# Os01g0104100 protein (Os01g0104100) in Oryza sativa

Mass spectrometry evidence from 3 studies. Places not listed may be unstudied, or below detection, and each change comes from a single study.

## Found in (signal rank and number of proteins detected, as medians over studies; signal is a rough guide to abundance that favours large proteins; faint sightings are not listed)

- seedling; no. 2100 of 4200 (1 study)
- leaf; no. 2800 of 6800 (2 studies, 1100 to 4500)

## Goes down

- 150 mM NaCl (12 h) vs untreated — leaves of two-week-old hydroponically grown rice plants — 1.6x (n=3)